**SOX2 (Transcription factor SOX-2) in Homo sapiens [P48431]**

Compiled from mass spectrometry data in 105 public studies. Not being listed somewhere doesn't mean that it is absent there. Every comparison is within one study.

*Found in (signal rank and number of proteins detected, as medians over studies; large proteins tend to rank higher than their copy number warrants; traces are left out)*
  LGG275 astrocytoma cells: rank 56 of 5300 (1 study)
  patient-derived glioblastoma cells: rank 520 of 4100 (1 study)
  HAP1 cells: rank 860 of 7100 (11 studies, middle half 750 to 1500)
  diffuse intrinsic pontine glioma cells: rank 580 of 2600 (1 study)
  ventricular zone: rank 600 of 2600 (1 study)
  pluripotent stem cells: rank 1000 of 5600 (1 study)
  neural stem cell spheroids: rank 740 of 2600 (1 study)
  frontal lobe: rank 910 of 3000 (1 study)
  embryonic stem cells: rank 1500 of 7100 (6 studies, 1100 to 4000)
  iPSC-derived astrocytes (Homo sapiens with JC polyomavirus): rank 1700 of 7600 (1 study)
  embryoid bodies: rank 1800 of 7200 (1 study)
  GSC456 glioblastoma stem cells: rank 1900 of 7000 (1 study)
  stem cell-derived cerebral organoids: rank 1800 of 5600 (1 study)
  foreskin fibroblasts: rank 2400 of 9000 (1 study)
  EBC-1 cells: rank 2200 of 7100 (1 study)
  iPSC-derived cardiomyocyte differentiation culture: rank 1800 of 4400 (1 study)
  brain organoids (Homo sapiens with Oropouche virus): rank 2100 of 5200 (1 study)
  induced pluripotent stem cells: rank 2500 of 7300 (15 studies, middle half 1400 to 3100)
  H9 embryonic stem cells: rank 2000 of 4600 (1 study)
  U251 cells: rank 2400 of 6600 (2 studies)
  SU-DIPGXIII cells: rank 1600 of 2600 (1 study)
  neural stem cells: rank 2800 of 8400 (2 studies, 1800 to 3900)
  trophectoderm-like cells: rank 2900 of 8600 (1 study)
  glioma stem cells: rank 2900 of 8500 (2 studies, 890 to 5000)
  brain: rank 2400 of 5700 (2 studies, 1400 to 3400)
  brainstem organoids: rank 1800 of 3000 (1 study)
  astrocytes (Homo sapiens with Human immunodeficiency virus 1 with Severe acute respiratory syndrome coronavirus 2): rank 2600 of 5600 (1 study)
  SW620 cells: rank 3000 of 7200 (2 studies, 2300 to 3800)
  iPSC-derived astrocytes: rank 2800 of 6100 (2 studies, 2300 to 3400)
  NT2 cells: rank 3100 of 6100 (2 studies, 1000 to 5100)
  astrocytes (Homo sapiens with Severe acute respiratory syndrome coronavirus 2): rank 3000 of 5600 (1 study)
  cortical organoids: rank 2900 of 4900 (1 study)
  NT2-D1 cells: rank 2900 of 4800 (1 study)
  iPSC-derived cardiac cells: rank 3500 of 6800 (1 study)
  iPS cells: rank 3700 of 7100 (2 studies, 2700 to 4700)
  telencephalic organoids: rank 3400 of 5900 (1 study)
  glioblastoma cells: rank 3700 of 6800 (4 studies, 1200 to 6700)
  iPSC-derived neuronal cells: rank 4000 of 7600 (1 study)
  differentiated neural progenitor cells: rank 3500 of 5900 (1 study)
  breast: rank 3700 of 5900 (1 study)
  astrocytes: rank 3600 of 5600 (1 study)
  anterior lens capsule: rank 3700 of 5500 (1 study)
  LPS141 cells: rank 4700 of 8200 (1 study)
  OVCAR-3 cells: rank 4100 of 6000 (2 studies, 1300 to 6800)
  HEK293 cells: rank 5100 of 7700 (3 studies, 5000 to 6000)
  SW480 cells: rank 5400 of 7900 (1 study)
  MCF7 cells: rank 5900 of 8600 (1 study)
  NCI-H660 cells: rank 6500 of 9500 (1 study)

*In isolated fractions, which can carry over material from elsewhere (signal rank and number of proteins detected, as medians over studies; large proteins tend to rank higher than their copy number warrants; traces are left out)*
  HAP1 cells, nucleus: rank 270 of 2400 (1 study)

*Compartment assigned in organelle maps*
  nucleus: NCI-H1975 cells, iNeurons

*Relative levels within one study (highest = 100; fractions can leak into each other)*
  bone cancer cell lines 100, esophagus cancer cell lines 87, central nervous system cancer cell lines 76, upper aerodigestive tract cancer cell lines 65, down to autonomic ganglia cancer cell lines 1
  HCC1419 cells 100, MCF7 cells 47, HCC1143 cells 31, CAL-51 cells 19, down to HCC38 cells 13
  SUM185PE cells 100, MDA-MB-231 cells 28, BT-549 cells 21, HCC1599 cells 21, down to MDA-MB-453 cells 17
  induced pluripotent stem cells 100, embryoid bodies 68, foreskin fibroblasts 9
  induced pluripotent stem cells 100, HT-29 cells 4, RKO cells 3
  embryonic stem cells 100, foreskin fibroblasts 29, embryoid bodies 28
  fractions of neural stem cells: nucleus 100, whole 39, cytosol 21

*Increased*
  HIV-1 and SARS-CoV-2 co-infection vs mock, in primary human brain astrocytes cultured from healthy cortical tissue: 2.2x (n=3)
  iPSC 201B7 vs parental dermal fibroblasts, in human induced pluripotent stem cells 201B7 vs human dermal fibroblasts HDF1388 in culture: quantified only in iPSC (n=3)
  passage 0 vs day 17 of differentiation, in human induced pluripotent stem cells differentiated into keratinocytes in culture: 6.7x (n=5)
  erdafitinib-resistant vs parental, in human JMSU1 bladder cancer cells: quantified only in resistant (n=3)
  squamous cell carcinoma vs adenocarcinoma, in early-stage non-small cell lung cancer tumours: 2.4x (n=32)
  large cell neuroendocrine carcinoma vs adenocarcinoma, in early-stage non-small cell lung cancer tumours: 1.8x (n=10)
  DOT1L inhibitor plus EZH2 inhibitor vs DMSO, in human OCI-Ly18 diffuse large B cell lymphoma cells: quantified only in Combination (n=4)
  EZH2 inhibitor vs DMSO, in human OCI-Ly7 diffuse large B cell lymphoma cells: 1.6x (n=4)
  SW620 vs SW480 cells, in human SW620 colorectal adenocarcinoma cells vs human SW480 colorectal adenocarcinoma cells: 3.1x (n=3)
  10 µM L41 (72 h) vs untreated, in human U251 glioblastoma cells: 1.9x (n=3)

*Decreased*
  riboflavin-deficient vs 1 µM riboflavin medium, 96 h, in human A375 melanoma cells: 1.6x (n=5)
  riboflavin-deficient vs 1 µM riboflavin medium, 144 h, in human A375 melanoma cells: 2.7x (n=5)
  osteogenic induction for 14 days vs growth medium (day 0), mock control cells, in human ASC/TERT1 adipose-derived mesenchymal stem cells carrying an empty vector: 4.7x (n=3)
  osteogenic induction for 14 days vs growth medium (day 0), control shRNA cells, in human ASC/TERT1 adipose-derived mesenchymal stem cells carrying a control shRNA vector: 2.7x (n=3)
  cortical organoids (IDMA medium) vs undifferentiated iPSCs, in 10-week cortical organoids differentiated from human induced pluripotent stem cells vs human induced pluripotent stem cells (UCLiOO017-A-1 line): 3.6x (n=3)
  14 days of differentiation (PBS) vs undifferentiated, in human neural stem cells differentiated in culture for 14 days vs human neural stem cells in culture: 1.8x (n=3)
  embryoid bodies vs iPSCs, in embryoid bodies differentiated from human hi12 iPSCs vs human hi12 induced pluripotent stem cells: 1.5x (n=3)
  embryoid body differentiation vs undifferentiated stem cells, in embryoid bodies differentiated from human HS980 embryonic stem cells vs human HS980 embryonic stem cells: 3.5x (n=3)
  5 µM FRB44 vs untreated, in patient-derived GNS166 glioma stem cells cultured as adherent neural stem cell cultures: 1.6x (n=4)
  5 µM FRB56 vs untreated, in patient-derived GNS166 glioma stem cells cultured as adherent neural stem cell cultures: 1.6x (n=4)
  YRDC knockdown vs control knockdown, both in high threonine medium, in human GSC456 glioblastoma stem cells: 1.3x (n=4)
  MG132 vs DMSO in complete medium, in human HEK293T cells: 1.8x (n=4)
  MLN4924 vs DMSO in complete medium, in human HEK293T cells: 1.7x (n=4)
  MG132 vs DMSO in cysteine-free medium, in human HEK293T cells: 1.7x (n=4)
  MLN4924 vs DMSO in cysteine-free medium, in human HEK293T cells: 1.9x (n=4)
  induced hepatocytes vs iPSCs, both control, in induced hepatocytes differentiated from human iPSCs in culture vs human induced pluripotent stem cells: quantified only in iPSC control (n=5)
  Ngn2-induced neurons (18 days) vs hiPSCs, in human hiPSC-derived Ngn2-induced neurons vs human hiPSCs: 1.7x (n=2)
  differentiation time point 10 vs time point 1, in human iPSC-derived NGN2-induced glutamatergic neurons: 6.4x (n=2)
  day 1 vs day 0 of neuronal differentiation, in H9 human embryonic stem cells differentiating into induced neurons by NGN2 induction: 3.8x (n=2)
  day 2 vs day 0 of neuronal differentiation, in H9 human embryonic stem cells differentiating into induced neurons by NGN2 induction: 7.1x (n=2)
  day 4 vs day 0 of neuronal differentiation, in H9 human embryonic stem cells differentiating into induced neurons by NGN2 induction: 3.2x (n=2)
  day 6 vs day 0 of neuronal differentiation, in H9 human embryonic stem cells differentiating into induced neurons by NGN2 induction: 3.2x (n=2); this study has 3 more such comparisons
  9 days of differentiation vs undifferentiated iPSCs, in human iPSC-derived NGN2-induced glial-free excitatory neurons (igNeurons) differentiated from iPSCs: quantified only in iPSC day 0 (n=3)
  day 14 of neuronal induction vs undifferentiated iPSCs, in human iPSC-derived cells carrying doxycycline-inducible NGN2, cultured feeder-free: 3.8x (n=3)
  iPSC-derived endothelial cells (day 21) vs undifferentiated iPSCs, in human iPSC-derived endothelial cells vs human induced pluripotent stem cells: quantified only in iPSC (n=3)
  day 17 of differentiation vs day 0, in human induced pluripotent stem cells differentiated into keratinocytes in culture: 30x (n=5)
  day 7 of differentiation vs day 0 iPSCs, in human Ff-I01 iPSCs differentiated into hepatocyte-like cells in 2D culture: 120x (n=3)
  day 9 of differentiation vs day 0 iPSCs, in human Ff-I01 iPSCs differentiated into hepatocyte-like cells in 2D culture: 270x (n=3)
  day 11 of differentiation vs day 0 iPSCs, in human Ff-I01 iPSCs differentiated into hepatocyte-like cells in 2D culture: 170x (n=3)
  day 13 of differentiation vs day 0 iPSCs, in human Ff-I01 iPSCs differentiated into hepatocyte-like cells in 2D culture: 200x (n=3)
  differentiation time point 10 vs time point 1, in human iPSC-derived patterned motor neurons: 5.1x (n=2)
  ONECUT2 induction with doxycycline vs uninduced, in human NCI-H510 small cell lung cancer cells with doxycycline-inducible ONECUT2: 3.4x (n=4)
  day 8 vs day 0 of neuronal induction, 2D culture, in human ReNcell neural stem cells differentiated into neurons: 1.3x (n=2)
  day 18 vs day 0 of neuronal induction, 2D culture, in human ReNcell neural stem cells differentiated into neurons: 2.2x (n=2)
  day 18 vs day 0 of neuronal induction, 3D culture, in human ReNcell neural stem cells differentiated into neurons: 2.1x (n=2)
  day 60 vs day 40, in intact dorsal forebrain-enriched telencephalic organoids grown from human H9 embryonic stem cells: 1.9x (n=3)
  2% DMSO vs N2B27 medium without DMSO, in human naive pluripotent stem cells differentiated in 2D culture toward trophectoderm: 3.2x
  temozolomide for 6 days vs untreated, in human U251 glioblastoma cells under continuous temozolomide treatment: 1.5x (n=5)
  temozolomide for 21 days vs untreated, in human U251 glioblastoma cells under continuous temozolomide treatment: 1.8x (n=5)
  TA shRNA knockdown vs no knockdown, both with doxycycline for 9 days, in human WaGa Merkel cell carcinoma cells: quantified only in control (n=3)

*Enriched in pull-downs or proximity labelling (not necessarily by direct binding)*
  EZH2 pull-down vs IgG control, in anti-EZH2 pull-downs from human DIPG007 diffuse midline glioma cells vs anti-IgG control pull-downs from human DIPG007 diffuse midline glioma cells: quantified only in EZH2 IP (n=3)
  SRBD1-HA pull-down vs parental cells without HA tag, in anti-HA pull-downs from formaldehyde-crosslinked human HAP1 cells: 2.4x (n=4)
  nucleosome pull-down vs empty beads, in streptavidin-bead pull-downs from human HEK293T cell lysate: quantified only in nucleosome (n=3)
  chromatosome (unmodified H1.2) pull-down vs empty beads, in streptavidin-bead pull-downs from human HEK293T cell lysate: quantified only in chromatosome unmodified (n=3)
  wild-type FUS-eGFP pull-down vs untargeted control pull-down, in anti-GFP pull-downs from human iPSC-derived neurons: quantified only in FUS WT (n=3)
  P525L FUS-eGFP pull-down vs untargeted control pull-down, in anti-GFP pull-downs from human iPSC-derived neurons: quantified only in FUS P525L (n=3)

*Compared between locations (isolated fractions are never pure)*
  cortical plate vs ventricular zone, in microdissected layers of human developing neocortex: 34x lower (n=4, technical repeats)
  fibroblasts vs iPSCs, in Homo sapiens: 11x lower (n=3)
  foreskin fibroblasts vs H9 embryonic stem cells, in Homo sapiens: 1.6x lower (n=3)
  foreskin fibroblasts vs HS980 embryonic stem cells, in Homo sapiens: 3.5x lower (n=3)
  HT-29 cells vs iPSCs, in Homo sapiens: 26x lower (n=3)
  HUVECs vs iPSCs, in Homo sapiens: quantified only in iPSC (n=3)
  hiPS cells vs HEK293 cells, both carrying inducible KRAB-dCas9, in Homo sapiens: 35x higher (n=3)
  CD44-negative GLAST-negative oligodendrocyte-like cells vs CD44-positive GLAST-positive astrocyte-like cells, in sorted cells of the IDH1-mutant astrocytoma-derived line LGG275 after growth factor withdrawal: 1.8x higher (n=3)
  nucleus vs whole cell input, in human neural stem cells: 2.3x higher (n=4)
  nucleus vs cytosol, in human neural stem cells: 4.7x higher (n=4)
  RKO cells vs iPSCs, in Homo sapiens: 31x lower (n=3)

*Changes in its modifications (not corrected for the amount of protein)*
  K103 acetylation (P48431): MS-275 (3 µM, 24 h) vs untreated, in human HAP1 cells: 1.7x higher (n=3)
  K58 acetylation (P48431): MS-275 (3 µM, 24 h) vs untreated, in human HAP1 cells: 1.7x higher (n=3)
  K80 acetylation (P48431): MS-275 (3 µM, 24 h) vs untreated, in human HAP1 cells: 1.6x higher (n=3)
  K87 acetylation (P48431): MS-275 (3 µM, 24 h) vs untreated, in human HAP1 cells: 1.8x higher (n=3)
  K95 acetylation (P48431): MS-275 (3 µM, 24 h) vs untreated, in human HAP1 cells: 1.6x higher (n=3)
  S249 phosphorylation (P48431): 10 µM L41 (72 h) vs untreated, in human U251 glioblastoma cells: 1.7x higher (n=4)
  S250 and/or S251 phosphorylation (P48431): doxycycline-induced KRAS G12D vs vehicle, in human iPSC-derived alveolar epithelial type 2 cells carrying doxycycline-inducible KRAS G12D: 1.3x lower (n=4)
  S251 phosphorylation (P48431): 8 days vs 0 min of differentiation, in human pluripotent stem cells differentiating into cerebral organoids: 1.3x lower (n=4)
  S37 phosphorylation (P48431): MRTX1257 (24 h) vs DMSO, in human NCI-H358 lung cancer cells: 1.3x higher (n=4)